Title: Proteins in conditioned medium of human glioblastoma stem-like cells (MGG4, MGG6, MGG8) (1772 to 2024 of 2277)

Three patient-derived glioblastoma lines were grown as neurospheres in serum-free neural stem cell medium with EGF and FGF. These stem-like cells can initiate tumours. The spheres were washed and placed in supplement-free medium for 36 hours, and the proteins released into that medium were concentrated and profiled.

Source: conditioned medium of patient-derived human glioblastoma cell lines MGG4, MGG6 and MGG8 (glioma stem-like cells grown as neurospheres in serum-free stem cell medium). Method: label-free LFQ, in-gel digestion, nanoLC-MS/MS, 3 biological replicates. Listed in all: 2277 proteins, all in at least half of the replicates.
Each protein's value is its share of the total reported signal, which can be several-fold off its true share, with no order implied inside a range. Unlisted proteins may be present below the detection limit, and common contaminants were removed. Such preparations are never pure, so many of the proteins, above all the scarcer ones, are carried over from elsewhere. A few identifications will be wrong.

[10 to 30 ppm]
Gene,Accession
AAMP,Q3SZK1
ABRAXAS2,Q15018
ACIN1,Q9UKV3
ACTR10,Q9NZ32
ADAMTS4,O75173
ADAR,P55265
ADD1,P35611
AGAP3,Q96P47
AIDA,Q96BJ3
AKAP8L,Q9ULX6
AP1S2,P56377
AP3D1,O14617
AP3M1,Q24K11
APPL1,Q9UKG1
ARL2,Q2TA37
ARL3,Q2TBW6
ARSA,P15289
ATP6V1G1,O75348
B4GALT1,P15291
BABAM1,Q9NWV8
BDH2,Q9BUT1
BIRC6,Q9NR09
BUD31,Q2NKU3
C1orf50,Q9BV19
C5orf22,Q49AR2
CA12,O43570
CACNA2D1,P54289
CCDC43,Q96MW1
CDH11,P55287
CDK6,Q00534
CHMP1A,Q9HD42
CLNS1A,P54105
CNOT3,O75175
COL19A1,Q14993
COL1A1,P02452
COL6A2,P12110
COMMD9,Q9P000
CREG1,O75629
CSNK2A1,P68399
CTPS2,Q9NRF8
CTSB,P07858
CXADR,P78310
DDX23,Q9BUQ8
DFFA,O00273
DHFR,P00374
DHRS11,Q6UWP2
DNAJA1,P31689
DNAJC17,Q9NVM6
DNASE2,O00115
DPH5,Q9H2P9
DRAP1,Q2YDP3
DYNLT1,P63171
E0TL54,E0TL54
E0TLE2,E0TLE2
EFNA1,P20827
EIF2D,P41214
EIF4EBP1,Q13541
ELP2,Q6IA86
EMD,P50402
EML2,O95834
EPN2,O95208
ERO1A,Q96HE7
EXOSC4,Q9NPD3
EXOSC8,Q96B26
F1MG94,F1MG94
FAM107B,Q9H098
FAM114A1,Q8IWE2
FAM98B,Q52LJ0
FIP1L1,Q6UN15
FKBP14,Q9NWM8
FLII,Q13045
FLYWCH2,Q96CP2
FPPCON_XP_001252647,FPPCON_XP_001252647
FXR1,Q2TBT7
GALNS,P34059
GALT,P07902
GAMT,Q14353
GCLM,P48507
GLTP,Q9NZD2
GNAS,P04896
GOLGA3,Q08378
GPX1,P07203
GSTA1/GSTA2/GSTA3,P08263
GTF2F1,P35269
GTF2F2,Q2T9L9
HIKESHI,Q53FT3
HK2,P52789
HLA-B,P01889
HMOX1,P09601
HPCAL1,P37235
HSPA4L,O95757
HTRA2,O43464
IAH1,Q2TAA2
IFI16,Q16666
IGF2BP2,Q9Y6M1
IGSF8,Q969P0
ILKAP,Q0IIF0
IMPDH2,P12268
INF2,Q27J81
IPO4,Q8TEX9
K7X234,K7X234
K7X2P4,K7X2P4
K7X8Z7,K7X8Z7
K7X9Y8,K7X9Y8
K7XA96,K7XA96
K7XAA4,K7XAA4
K7XKK3,K7XKK3
K7XKN8,K7XKN8
K7XL46,K7XL46
K7XLG0,K7XLG0
K7XLP3,K7XLP3
K7XLU0,K7XLU0
K7XYU7,K7XYU7
KIFBP,Q96EK5
KPNA3,O00505
LAMB2,P55268
LAMTOR3,Q17QQ1
LARP1,Q6PKG0
LARP7,Q4G0J3
LMCD1,Q9NZU5
LSM4,Q3ZBK6
MAN1C1,Q9NR34
MAP2K1,Q02750
MAPT,P10636
MAVS,Q7Z434
MET,P08581
MKI67,P46013
MLEC,Q14165
MMP11,P24347
MOB1A/MOB1B,Q9H8S9
MOCS2,O96007
MORF4L2,Q15014
MRRF,Q96E11
MTDH,Q86UE4
MTHFS,P49914
MVP,Q14764
MYL6B,P14649
MYLK,Q28824
NAA10,P41227
NADSYN1,Q6IA69
NCK1,P16333
NCSTN,Q92542
NDRG3,Q9UGV2
NEDD4L,Q96PU5
NFASC,O94856
NFU1,Q9UMS0
NLE1,Q9NVX2
NR2C2AP,Q86WQ0
NSF,P46459
NUDCD2,Q8WVJ2
NUDT2,P50583
NUDT4/NUDT4B,Q9NZJ9
OAF,Q86UD1
OSTF1,Q8MJ50
OXR1,Q8N573
P4HA1,P13674
PCDHGA10/PCDHGA11,Q9Y5H3
PDCL3,Q9H2J4
PDPR,Q8NCN5
PDZD11,Q32LE7
PFDN1,O60925
PGGT1B,P53609
PLA2G15,Q8NCC3
PLAA,Q9Y263
PLXNB1,O43157
POLDIP2,Q9Y2S7
POLR1C,O15160
POLR2D,O15514
PPCDC,Q96CD2
PPP1R12A,O14974
PPP1R2B/PPP1R2,Q6NXS1
PPP4R2,Q9NY27
PPWD1,Q96BP3
PRPSAP1,Q14558
PRRC2A,P48634
PRRC2C,Q9Y520
PSMB10,P40306
PSMG2,Q969U7
PTPN23,Q9H3S7
PTRHD1,Q6GMV3
PTX3,P26022
PYM1,Q9BRP8
RAB10,P61026
RAB4A,P20338
RBM25,P49756
RGMB,Q6NW40
RGS10,O43665
RPAP3,Q9H6T3
RPL31,Q56JX3
RPL9,P32969
RPRD1A,Q0P5J9
RPS11,Q3T0V4
RPS2,O18789
RPS3A,Q56JV9
RPS9,A6QLG5
RRP9,O43818
RTCA,O00442
S100A8,P05109
SAMHD1,Q9Y3Z3
SART3,Q15020
SCARB1,Q8WTV0
SCARB2,Q14108
SCFD1,Q8WVM8
SDSL,Q96GA7
SEC23IP,Q9Y6Y8
SF3B6,Q9Y3B4
SH3BGRL3,Q3ZCL8
SNRPG,Q3ZBL0
SNW1,Q1JQE0
SNX3,Q1RMH8
SPIN1,Q9Y657
SPRYD4,Q8WW59
SRGAP2,O75044
SRSF9,Q13242
STAM,Q92783
SUMO3,Q17QV3
SUOX,P51687
SYAP1,Q96A49
TATDN1,Q6P1N9
TATDN3,Q17R31
TBCC,Q15814
TCEAL3/TCEAL5/TCEAL6,Q969E4
TERF2IP,Q9NYB0
TIMM50,Q3ZCQ8
TOM1,O60784
TPM2,Q5KR48
TPMT,P51580
TRAPPC3,O43617
TRIM25,Q14258
TRNT1,Q96Q11
TTC38,Q5R3I4
TYMS,P04818
UBAP2L,Q14157
UBE2E3,Q2T9X7
UBE2O,Q9C0C9
UBE2R2,Q712K3
UBXN1,Q04323
UBXN7,O94888
UPF3B,Q9BZI7
VAC14,Q08AM6
VASP,P50552
VPS36,Q86VN1
VRK1,Q99986
VTI1B,Q9UEU0
VWA1,Q6PCB0
WASHC5,Q12768
WBP2,Q969T9
WDR48,Q32PG3
YTHDF2,Q0VCZ3
ZC3H14,Q6PJT7
ZNF326,Q5BKZ1
ZPR1,O75312
ZYX,Q15942